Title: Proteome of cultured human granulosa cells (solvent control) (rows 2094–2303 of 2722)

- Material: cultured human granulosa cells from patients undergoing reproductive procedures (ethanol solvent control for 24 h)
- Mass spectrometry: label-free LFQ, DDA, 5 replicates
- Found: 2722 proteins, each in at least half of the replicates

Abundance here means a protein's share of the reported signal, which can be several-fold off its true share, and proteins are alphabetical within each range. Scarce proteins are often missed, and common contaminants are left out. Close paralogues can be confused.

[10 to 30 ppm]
AACS [Q86V21]; ABCF2 [Q9UG63]; ABHD16A [O95870]; ACSS3 [Q9H6R3]; ACTR1B [P42025]; ADSS2 [P30520]; AGA [P20933]; ALDH5A1 [P51649]; ALG1 [Q9BT22]; ARFGAP1 [Q8N6T3]; ARFGAP2 [Q8N6H7]; ARL8B [Q9NVJ2]; ARRB1 [P49407]; ASMTL [O95671]; ATG4B [Q9Y4P1]; ATP6V1D [Q9Y5K8].
AUP1 [Q9Y679]; BCAP29 [Q9UHQ4]; BCS1L [Q9Y276]; CA4 [P22748]; CAPG [P40121]; CAVIN1 [Q6NZI2]; CCDC124 [Q96CT7]; CD9 [P21926]; CDC42BPB [Q9Y5S2]; CHERP [Q8IWX8]; CHMP5 [Q9NZZ3]; CLASP1 [Q7Z460]; CLUH [O75153]; CNOT1 [A5YKK6]; COA6 [Q5JTJ3]; COG4 [Q9H9E3].
COX7A2L [O14548]; CPD [O75976]; CPM [P14384]; CPSF7 [Q8N684]; CSRP2 [Q16527]; DAP3 [P51398]; DECR2 [Q9NUI1]; DEK [P35659]; DLGAP4 [Q9Y2H0]; DNPH1 [O43598]; DPY30 [Q9C005]; DYNLT1 [P63172]; EDC4 [Q6P2E9]; EGLN1 [Q9GZT9]; EHHADH [Q08426]; EIF2B2 [P49770].
EIF2B4 [Q9UI10]; EIF2B5 [Q13144]; ELMOD2 [Q8IZ81]; EMC7 [Q9NPA0]; EPHX2 [P34913]; EPS15L1 [Q9UBC2]; EXOC1 [Q9NV70]; EXOC8 [Q8IYI6]; F11R [Q9Y624]; FAM114A2 [Q9NRY5]; FAM136A [Q96C01]; FAR1 [Q8WVX9]; FARP1 [Q9Y4F1]; FEN1 [P39748]; FIP1L1 [Q6UN15]; FNTA [P49354].
FRYL [O94915]; FTSJ3 [Q8IY81]; FXR2 [P51116]; GALNS [P34059]; GATAD2A [Q86YP4]; GATM [P50440]; GHITM [Q9H3K2]; GNPTG [Q9UJJ9]; GOLIM4 [O00461]; GOLM1 [Q8NBJ4]; GOLM2 [Q6P4E1]; GOPC [Q9HD26]; GPD1L [Q8N335]; GRAMD1A [Q96CP6]; GSTM2 [P28161]; GTPBP4 [Q9BZE4].
H2AC21 [Q8IUE6]; HCCS [P53701]; HMGN3 [Q15651]; HNRNPLL [Q8WVV9]; HSBP1 [O75506]; HSPB6 [O14558]; HTATIP2 [Q9BUP3]; HTRA2 [O43464]; HTRA3 [P83110]; IPO4 [Q8TEX9]; IQGAP2 [Q13576]; ITSN1 [Q15811]; KDSR [Q06136]; KIF13B [Q9NQT8]; KIFBP [Q96EK5]; KLC2 [Q9H0B6].
LDAH [Q9H6V9]; LGALS7 [P47929]; LGMN [Q99538]; LHPP [Q9H008]; LMF2 [Q9BU23]; LPCAT3 [Q6P1A2]; LSM8 [O95777]; MACROD1 [Q9BQ69]; MAOB [P27338]; MAP1S [Q66K74]; MAP4K4 [O95819]; MAPRE3 [Q9UPY8]; MECP2 [P51608]; MFF [Q9GZY8]; MIA2/CTAGE1 [Q96PC5]; MIPEP [Q99797].
MOB1A/MOB1B [Q9H8S9]; MOB4 [Q9Y3A3]; MPC2 [O95563]; MRPL11 [Q9Y3B7]; MRPL15 [Q9P015]; MRPL46 [Q9H2W6]; MRPL49 [Q13405]; MRPS14 [O60783]; MRPS23 [Q9Y3D9]; MRPS28 [Q9Y2Q9]; MRPS34 [P82930]; MRPS35 [P82673]; MTTP [P55157]; MYCBP [Q99417]; NCDN [Q9UBB6]; NDUFA12 [Q9UI09].
NDUFB7 [P17568]; NQO1 [P15559]; NUCKS1 [Q9H1E3]; NUDT2 [P50583]; NUFIP2 [Q7Z417]; NUP153 [P49790]; NUP54 [Q7Z3B4]; OCIAD2 [Q56VL3]; OCRL [Q01968]; OPTN [Q96CV9]; ORMDL1/ORMDL2 [Q9P0S3]; PAM16 [Q9Y3D7]; PEF1 [Q9UBV8]; PELO [Q9BRX2]; PLXNB2 [O15031]; POLDIP3 [Q9BY77].
POLR1C [O15160]; PPID [Q08752]; PPP6C [O00743]; PPP6R1 [Q9UPN7]; PPP6R3 [Q5H9R7]; PRPF31 [Q8WWY3]; PRPF4 [O43172]; PTS [Q03393]; PVR [P15151]; PYGL [P06737]; Q6ZSR9 (Uncharacterized protein FLJ45252); QKI [Q96PU8]; RAB11FIP5 [Q9BXF6]; RAB5A [P20339]; RAB5B [P61020]; RABEP2 [Q9H5N1].
RABL6 [Q3YEC7]; RAVER1 [Q8IY67]; RBM12 [Q9NTZ6]; RBM26 [Q5T8P6]; RCC1 [P18754]; RIDA [P52758]; RNF14 [Q9UBS8]; RUSF1 [Q96GQ5]; SARAF [Q96BY9]; SCO2 [O43819]; SCRN1 [Q12765]; SEC24A [O95486]; SEH1L [Q96EE3]; SGPL1 [O95470]; SLC1A5 [Q15758]; SLC25A22 [Q9H936].
SLC25A4 [P12235]; SLC35B2 [Q8TB61]; SLC35E1 [Q96K37]; SMAD3 [P84022]; SMARCA4 [P51532]; SMPD1 [P17405]; SNRPE [P62304]; SNX12 [Q9UMY4]; STAM2 [O75886]; STIM1 [Q13586]; STX5 [Q13190]; TACC1 [O75410]; TBRG4 [Q969Z0]; TGOLN2 [O43493]; TIGAR [Q9NQ88]; TIMM10 [P62072].
TIMM8B [Q9Y5J9]; TMCO1 [Q9UM00]; TMEM30A [Q9NV96]; TMEM70 [Q9BUB7]; TNPO3 [Q9Y5L0]; TOLLIP [Q9H0E2]; TRAPPC3 [O43617]; TRNT1 [Q96Q11]; TXN2 [Q99757]; UBAP2 [Q5T6F2]; UBE4A [Q14139]; UFSP2 [Q9NUQ7]; UNC13D [Q70J99]; WDR5 [P61964]; WDR82 [Q6UXN9]; YIPF5 [Q969M3].
ZC3H14 [Q6PJT7]; ZRANB2 [O95218].